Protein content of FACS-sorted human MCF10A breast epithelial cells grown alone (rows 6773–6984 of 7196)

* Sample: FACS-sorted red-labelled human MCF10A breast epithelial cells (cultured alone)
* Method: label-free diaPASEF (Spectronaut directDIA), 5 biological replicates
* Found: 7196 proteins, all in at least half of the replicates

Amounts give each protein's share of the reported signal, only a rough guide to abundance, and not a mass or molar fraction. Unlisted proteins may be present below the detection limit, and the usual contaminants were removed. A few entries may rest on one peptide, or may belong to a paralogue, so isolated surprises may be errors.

6773. JADE2: 4.2 ppm
6774. GATAD1: 4.2 ppm
6775. UBR3: 4.2 ppm
6776. ZNF462: 4.2 ppm
6777. TMEM69: 4.2 ppm
6778. BMI1: 4.2 ppm
6779. CUL9: 4.1 ppm, detected in 4 of 5
6780. TSC1: 4.1 ppm
6781. CLSTN3: 4.1 ppm, detected in 3 of 5
6782. ARHGEF28: 4.1 ppm
6783. BIRC3: 4.1 ppm
6784. PXMP4: 4.1 ppm, detected in 3 of 5
6785. RASSF8: 4.1 ppm
6786. GRK6: 4.1 ppm
6787. TACC3: 4.1 ppm
6788. NDEL1: 4.1 ppm, detected in 4 of 5
6789. RB1CC1: 4.1 ppm
6790. STEAP2: 4.1 ppm, detected in 3 of 5
6791. RPUSD1: 4.1 ppm, detected in 3 of 5
6792. ATP13A3: 4.1 ppm
6793. MILR1: 4.1 ppm, detected in 3 of 5
6794. PPTC7: 4.1 ppm
6795. LCMT2: 4.1 ppm
6796. NOMO1: 4 ppm
6797. COP1: 4 ppm
6798. SLC35E1: 4 ppm
6799. SIK1: 4 ppm
6800. FBXO6: 4 ppm
6801. SESTD1: 4 ppm, detected in 3 of 5
6802. CCNDBP1: 4 ppm, detected in 4 of 5
6803. RPGR: 4 ppm, detected in 3 of 5
6804. HAUS1: 4 ppm
6805. IQGAP2: 4 ppm
6806. MED30: 4 ppm
6807. TOPBP1: 4 ppm
6808. ARHGEF40: 4 ppm, detected in 4 of 5
6809. TBC1D25: 4 ppm, detected in 3 of 5
6810. CNTNAP1: 4 ppm, detected in 4 of 5
6811. KIF20B: 4 ppm, detected in 4 of 5
6812. MAGI3: 4 ppm
6813. SNX13: 4 ppm
6814. WDR19: 4 ppm
6815. GPATCH2: 4 ppm
6816. ZFY/ZFX: 3.9 ppm
6817. PRDM10: 3.9 ppm
6818. LRRC20: 3.9 ppm
6819. CXXC1: 3.9 ppm
6820. CRBN: 3.9 ppm
6821. PEX12: 3.9 ppm
6822. SAPCD2: 3.9 ppm, detected in 3 of 5
6823. ZNF395: 3.9 ppm
6824. ARNT: 3.9 ppm
6825. P2RY6: 3.9 ppm, detected in 4 of 5
6826. RLIM: 3.9 ppm, detected in 3 of 5
6827. LIPT1: 3.9 ppm
6828. PBX1: 3.9 ppm
6829. SPC25: 3.9 ppm
6830. NBEA: 3.9 ppm, detected in 4 of 5
6831. BTN2A1: 3.8 ppm
6832. SSH2: 3.8 ppm, detected in 4 of 5
6833. SLC25A28: 3.8 ppm, detected in 4 of 5
6834. GLRX5: 3.8 ppm
6835. TBC1D14: 3.8 ppm
6836. DHX32: 3.8 ppm
6837. IFIH1: 3.8 ppm
6838. BRMS1: 3.8 ppm
6839. GCHFR: 3.8 ppm
6840. BOLA1: 3.8 ppm, detected in 3 of 5
6841. PHF12: 3.8 ppm
6842. ANKIB1: 3.8 ppm
6843. BBOX1: 3.8 ppm, detected in 3 of 5
6844. IFT43: 3.8 ppm, detected in 4 of 5
6845. MICA: 3.8 ppm, detected in 3 of 5
6846. RCBTB1: 3.8 ppm
6847. DNAJC12: 3.8 ppm, detected in 3 of 5
6848. PKNOX1: 3.8 ppm, detected in 4 of 5
6849. POLE2: 3.7 ppm, detected in 3 of 5
6850. ZFAND5: 3.7 ppm
6851. VPS37B: 3.7 ppm
6852. ABITRAM: 3.7 ppm, detected in 4 of 5
6853. CDK5RAP2: 3.7 ppm
6854. ADCY9: 3.7 ppm
6855. TIMM9: 3.7 ppm
6856. RERG: 3.7 ppm, detected in 4 of 5
6857. GANC: 3.7 ppm, detected in 4 of 5
6858. RANBP6: 3.7 ppm, detected in 4 of 5
6859. MFSD6: 3.7 ppm, detected in 3 of 5
6860. GRB10: 3.7 ppm, detected in 4 of 5
6861. ZNF330: 3.7 ppm
6862. SH3BGRL2: 3.7 ppm, detected in 4 of 5
6863. BUB1B: 3.7 ppm
6864. NAB1: 3.7 ppm
6865. TBC1D20: 3.7 ppm
6866. LMTK2: 3.6 ppm, detected in 3 of 5
6867. PHF21A: 3.6 ppm
6868. YEATS2: 3.6 ppm
6869. OBSL1: 3.6 ppm, detected in 4 of 5
6870. PHF20L1: 3.6 ppm, detected in 4 of 5
6871. SRGAP3: 3.6 ppm
6872. DIS3L: 3.6 ppm
6873. VPS13B: 3.6 ppm
6874. MAP3K5: 3.6 ppm
6875. PACC1: 3.6 ppm, detected in 4 of 5
6876. ISOC2: 3.6 ppm
6877. C15orf61: 3.6 ppm, detected in 4 of 5
6878. LYST: 3.6 ppm, detected in 4 of 5
6879. HUS1: 3.6 ppm
6880. ETV3: 3.6 ppm
6881. WDR76: 3.5 ppm, detected in 4 of 5
6882. ITGB1BP1: 3.5 ppm
6883. HAUS7: 3.5 ppm
6884. SKI: 3.5 ppm, detected in 4 of 5
6885. SLFN13: 3.5 ppm, detected in 3 of 5
6886. SZT2: 3.5 ppm, detected in 3 of 5
6887. NFIL3: 3.5 ppm
6888. MIB2: 3.5 ppm, detected in 4 of 5
6889. SETD1A: 3.5 ppm
6890. DTWD1: 3.5 ppm
6891. ARVCF: 3.5 ppm, detected in 4 of 5
6892. GALNT14: 3.5 ppm
6893. ZNF672: 3.5 ppm
6894. IL17RA: 3.5 ppm
6895. EXPH5: 3.5 ppm
6896. TMEM131L: 3.5 ppm
6897. ASPM: 3.5 ppm, detected in 4 of 5
6898. KNL1: 3.4 ppm, detected in 3 of 5
6899. ARHGEF37: 3.4 ppm
6900. RFX7: 3.4 ppm, detected in 4 of 5
6901. SH2B1: 3.4 ppm
6902. SCNN1G: 3.4 ppm
6903. CSNK1G2: 3.4 ppm, detected in 3 of 5
6904. KLHL22: 3.4 ppm
6905. RELL1: 3.4 ppm, detected in 3 of 5
6906. EVI5: 3.4 ppm, detected in 4 of 5
6907. KLHL26: 3.4 ppm
6908. C2CD2L: 3.4 ppm, detected in 3 of 5
6909. PDZD7: 3.4 ppm
6910. C1orf52: 3.4 ppm
6911. BICRA: 3.4 ppm, detected in 4 of 5
6912. TSPAN31: 3.4 ppm
6913. NRCAM: 3.4 ppm, detected in 3 of 5
6914. CASC3: 3.4 ppm, detected in 4 of 5
6915. CCNT2: 3.3 ppm
6916. DDAH2: 3.3 ppm, detected in 4 of 5
6917. SPC24: 3.3 ppm, detected in 3 of 5
6918. IGFBP6: 3.3 ppm
6919. YY1AP1: 3.3 ppm
6920. ANK2: 3.3 ppm
6921. ICE1: 3.3 ppm, detected in 4 of 5
6922. STON2: 3.3 ppm
6923. BAZ2B: 3.3 ppm
6924. ISG20: 3.3 ppm, detected in 4 of 5
6925. SSBP4: 3.3 ppm, detected in 4 of 5
6926. INPP5D: 3.3 ppm, detected in 3 of 5
6927. ZNF770: 3.3 ppm, detected in 3 of 5
6928. ERCC8: 3.3 ppm, detected in 3 of 5
6929. ZNF618: 3.3 ppm
6930. MGA: 3.3 ppm
6931. PABIR1: 3.2 ppm, detected in 4 of 5
6932. FAAP100: 3.2 ppm, detected in 3 of 5
6933. NFATC3: 3.2 ppm, detected in 4 of 5
6934. SYNPO: 3.2 ppm, detected in 3 of 5
6935. CEP128: 3.2 ppm, detected in 4 of 5
6936. ZNF146: 3.2 ppm
6937. PHLPP1: 3.2 ppm
6938. LIN54: 3.2 ppm
6939. CTC1: 3.2 ppm, detected in 3 of 5
6940. ARHGAP21: 3.2 ppm
6941. DYNC2I2: 3.2 ppm
6942. GGNBP2: 3.2 ppm
6943. BLTP3B: 3.2 ppm
6944. SMURF2: 3.2 ppm
6945. CFAP410: 3.2 ppm
6946. TMEM50A: 3.2 ppm
6947. PRXL2C: 3.2 ppm, detected in 3 of 5
6948. ARFGEF3: 3.2 ppm
6949. TAB3: 3.2 ppm
6950. WDR54: 3.2 ppm, detected in 4 of 5
6951. PYGO2: 3.1 ppm, detected in 4 of 5
6952. GPSM2: 3.1 ppm
6953. PLXND1: 3.1 ppm, detected in 4 of 5
6954. CDCA2: 3.1 ppm, detected in 4 of 5
6955. SKA3: 3.1 ppm, detected in 3 of 5
6956. RAP2A: 3.1 ppm, detected in 4 of 5
6957. HMGN2: 3.1 ppm
6958. POLR1H: 3.1 ppm
6959. PCDH7: 3.1 ppm
6960. TBC1D7: 3.1 ppm, detected in 4 of 5
6961. MTRF1L: 3.1 ppm, detected in 3 of 5
6962. SLC29A2: 3.1 ppm
6963. DFFB: 3.1 ppm
6964. ACSM3: 3.1 ppm, detected in 3 of 5
6965. CDKN1B: 3.1 ppm, detected in 3 of 5
6966. TAF3: 3.1 ppm
6967. DSTYK: 3.1 ppm
6968. ZNF592: 3.1 ppm
6969. WASH6P: 3.1 ppm
6970. HECTD4: 3.1 ppm
6971. RAB8B: 3 ppm, detected in 4 of 5
6972. PSD2: 3 ppm
6973. MOCS1: 3 ppm, detected in 3 of 5
6974. SMTN: 3 ppm
6975. KPTN: 3 ppm
6976. CDC42EP3: 3 ppm
6977. COL12A1: 3 ppm, detected in 3 of 5
6978. SECTM1: 3 ppm
6979. ZWINT: 3 ppm, detected in 3 of 5
6980. ASH1L: 3 ppm
6981. RBBP8: 3 ppm, detected in 4 of 5
6982. DNAJC30: 3 ppm
6983. CLCN6: 3 ppm, detected in 4 of 5
6984. TCF3: 3 ppm, detected in 3 of 5